Title: 60S ribosomal protein L7a (LOC134483817), Rattus norvegicus

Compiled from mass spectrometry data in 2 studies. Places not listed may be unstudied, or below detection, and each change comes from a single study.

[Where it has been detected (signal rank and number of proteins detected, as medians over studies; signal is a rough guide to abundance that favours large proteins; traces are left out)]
  INS-1E cells: #300 of 10000 (1 study)

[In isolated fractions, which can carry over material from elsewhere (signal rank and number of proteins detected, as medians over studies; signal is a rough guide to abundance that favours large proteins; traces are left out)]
  INS-1E cells, nucleus: #200 of 9300 (1 study)
  INS-1E cells, membranes: #270 of 9300 (1 study)
  liver, microsomes: #270 of 5400 (1 study)
  INS-1E cells, cytoplasm: #690 of 6800 (1 study)

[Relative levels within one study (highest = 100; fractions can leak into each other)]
  fractions of INS-1E cells: nucleus 100, membranes 38, whole 37, cytoplasm 19

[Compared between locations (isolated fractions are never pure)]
  Rattus norvegicus INS-1E cells; cytoplasm vs total lysate: 2.4x lower (n=3)
  Rattus norvegicus INS-1E cells; nucleus vs total lysate: 2.6x higher (n=3)